## Vgf Neurosecretory protein VGF, Mus musculus

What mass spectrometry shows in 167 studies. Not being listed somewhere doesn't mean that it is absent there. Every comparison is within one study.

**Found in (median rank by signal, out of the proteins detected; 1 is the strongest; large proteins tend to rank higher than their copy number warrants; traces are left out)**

* cerebrospinal fluid | rank 46 of 1800 (5 studies, 37 to 74)
* somatosensory cortex | rank 21 of 250 (1 study)
* Neuro-2a cells | rank 360 of 6900 (3 studies, 95 to 420)
* mixed forebrain culture | rank 560 of 3300 (1 study)
* hypothalamus | rank 660 of 3600 (10 studies, middle half 430 to 920)
* thalamus | rank 1200 of 8800 (1 study)
* MIN6 cells | rank 950 of 5600 (2 studies, 860 to 1000)
* NSC-34 cells | rank 1100 of 6300 (1 study)
* hippocampal neurons | rank 1400 of 7300 (2 studies, 960 to 1800)
* cultured hippocampal neurons | rank 1100 of 4400 (1 study)
* dentate gyrus | rank 1100 of 3800 (2 studies, 520 to 1600)
* olfactory bulb | rank 1300 of 3600 (3 studies, 1200 to 2100)
* hippocampus | rank 1400 of 4500 (33 studies, middle half 1300 to 2000)
* striatum | rank 1600 of 5400 (8 studies, middle half 850 to 1900)
* nucleus accumbens | rank 1600 of 5400 (1 study)
* brain | rank 1600 of 5200 (38 studies, middle half 1100 to 2100)
* cortical neurons | rank 1900 of 6000 (5 studies, 760 to 2300)
* hippocampal CA pyramidal cell layer | rank 1500 of 3800 (1 study)
* prefrontal cortex | rank 1900 of 5600 (4 studies, 1400 to 2200)
* midbrain | rank 1800 of 5100 (1 study)
* cerebral cortex | rank 1800 of 4800 (12 studies, middle half 1300 to 2200)
* cortex | rank 1700 of 4200 (3 studies, 1300 to 2100)
* pancreatic islets | rank 2200 of 7200 (4 studies, 820 to 5800)
* frontal cortex | rank 1900 of 4200 (3 studies, 930 to 1900)
* spinal cord | rank 1800 of 3500 (3 studies, 1200 to 3000)
* dentate gyrus granule cell layer | rank 1900 of 3700 (1 study)
* cortico-hippocampal neurons | rank 1900 of 3800 (1 study)
* corpus callosum | rank 2200 of 5100 (2 studies, 2000 to 2500)
* circle of Willis | rank 2100 of 4000 (1 study)
* forebrain | rank 2300 of 4700 (2 studies, 860 to 3800)
* neuroblastoma tumor | rank 3400 of 8200 (2 studies, 3100 to 3600)
* cerebellum | rank 2900 of 6000 (5 studies, 14 to 4400)
* large intestine | rank 3400 of 7300 (1 study)
* primary neurons | rank 3800 of 9200 (1 study)
* E0771 cells | rank 3500 of 6000 (1 study)
* astrocytes | rank 3800 of 6200 (1 study)
* hippocampal graft (Homo sapiens with Mus musculus) | rank 4400 of 7600 (1 study)
* kidney | rank 5500 of 11000 (1 study)
* dorsal root ganglion | rank 4800 of 7600 (2 studies, 3400 to 6100)

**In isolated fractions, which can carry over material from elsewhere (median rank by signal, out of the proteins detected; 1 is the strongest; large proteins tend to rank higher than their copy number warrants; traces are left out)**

* brain, peptide fraction (molecular weight cut-off filtrate) | rank 8 of 630 (1 study)
* pancreatic islets, culture medium | rank 26 of 110 (1 study)
* cerebellar neurons, axons | rank 140 of 1100 (1 study)
* cerebrospinal fluid, depleted of abundant proteins | rank 64 of 220 (1 study)
* MIN6 cells, culture medium | rank 170 of 1100 (1 study)
* bone marrow neutrophils, neutrophil extracellular traps (Mus musculus with SFTS virus) | rank 420 of 4200 (1 study)
* brain, extracellular vesicles | rank 460 of 3700 (1 study)
* cortical neuron neurites, neurites | rank 530 of 4500 (1 study)
* spinal cord, insoluble fraction | rank 520 of 3800 (1 study)
* cortical neurons, axons | rank 290 of 1100 (1 study)
* cerebral cortex, synaptoneurosomes | rank 980 of 8600 (1 study)
* cortical neuron soma, soma | rank 990 of 5800 (1 study)
* brain, mitochondria | rank 730 of 3100 (1 study)
* brain, synaptoneurosomes | rank 880 of 4300 (1 study)
* inferior colliculus, synaptosome-enriched P2 fraction | rank 980 of 4700 (1 study)

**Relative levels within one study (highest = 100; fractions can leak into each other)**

* hippocampus 100, cerebral cortex 84, cerebellum 47
* brain 100, liver 61, kidney 20
* brain 100, large intestine 20, small intestine 9, stomach 9
* dorsal spinal cord 100, dorsal root ganglion 42, sciatic nerve 25
* striatum 100, frontal cortex 96, septum 94, hippocampus 88, down to cerebellum 19

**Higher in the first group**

* Pex2 knockout vs control — brainstem of 10-day-old mice — 1.5-fold (n=5)
* lysolecithin lesion at 7 dpi vs no injection — corpus callosum of mice — 1.7-fold (n=4)
* spared nerve injury vs sham, 7 days after surgery — L3-5 dorsal root ganglia of 12-week-old male mice — 1.7-fold (n=6)
* spared nerve injury vs sham, 10 days after surgery — L3-5 dorsal root ganglia of 12-week-old female mice — 1.5-fold (n=6)
* spared nerve injury vs sham, 10 days after surgery — L3-5 dorsal root ganglia of 12-week-old male mice — 1.9-fold (n=6)
* spared nerve injury vs sham, 14 days after surgery — L3-5 dorsal root ganglia of 4-week-old female mice — 1.5-fold (n=5)
* spared nerve injury vs sham, 98 days after surgery — L3-5 dorsal root ganglia of 4-week-old male mice — 1.9-fold (n=5)
* pilocarpine-induced status epilepticus vs mock treatment, both 24 h after, diazepam given to both — hippocampus of adult male C57BL/6N mice — 1.9-fold (n=4)
* beta-cell Vps41 knockout vs floxed control — pancreatic islets of female mice — 5.2-fold (n=3)
* spared nerve injury vs sham surgery, 7 days after — sciatic nerve of 12-week-old female mice — 2.6-fold (n=6)
* spared nerve injury vs sham surgery, 14 days after — sciatic nerve of 4-week-old female mice — 1.9-fold (n=5)
* spared nerve injury vs sham surgery, 7 days after — sciatic nerve of 12-week-old male mice — 2.7-fold (n=6)
* spared nerve injury vs sham surgery, 7 days after — sciatic nerve of 4-week-old male mice — 2.8-fold (n=6)
* spared nerve injury vs sham surgery, 14 days after — sciatic nerve of 4-week-old male mice — 1.7-fold (n=6)

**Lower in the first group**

* Atg16l1 knockout (tamoxifen) vs wild type (ethanol) — primary cortico-hippocampal neurons from Atg16l1flox:CAG-CreTmx mice cultured in vitro — 3.4-fold (n=3)
* oxaliplatin (50 uM, 48 h) vs vehicle — cultured dorsal root ganglion explants of adult wild-type mice — 2.2-fold (n=4)

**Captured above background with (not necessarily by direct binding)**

* GFP-Eps8 pull-down vs GFP alone, both treated with 50 µM CK-666 for 1 h — anti-GFP pull-downs from mouse CAD cells — 26-fold (n=5)

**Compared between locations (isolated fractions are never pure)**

* MDVs vs parental mitochondria, PINK1 wild-type — Mus musculus brain — 10-fold higher (n=3)
* MDVs vs parental mitochondria, PINK1 knockout — Mus musculus brain — 4.8-fold higher (n=3)
* brain capillary fraction vs whole brain lysate — Mus musculus — 5.9-fold lower (n=4)
* cerebellum vs frontal cortex — Mus musculus — 4.5-fold lower (n=8)
* dorsal spinal cord vs dorsal root ganglia — Mus musculus — 2.1-fold higher (n=6)
* cranial vs spinal motor neurons, both untreated at 0 h — Mus musculus — 4-fold higher (n=2)
* kidney vs brain — Mus musculus — 5.2-fold lower (n=2)
* liver vs brain — Mus musculus — 1.7-fold lower (n=2)

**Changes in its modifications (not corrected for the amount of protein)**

* S423 phosphorylation (Q0VGU4): pilocarpine-induced status epilepticus vs mock treatment, both 24 h after, diazepam given to both — hippocampus of adult male C57BL/6N mice — 2-fold higher (n=4)
* S96 O-GalNAc glycosylation (Q0VGU4): Galnt3 knockout vs wild type — submandibular gland of six-month-old female mice — 1.8-fold higher (n=2)
* S96 O-GalNAc glycosylation (Q0VGU4): Galnt3 knockout vs wild type — submandibular gland of six-month-old male mice — 1.3-fold higher (n=2)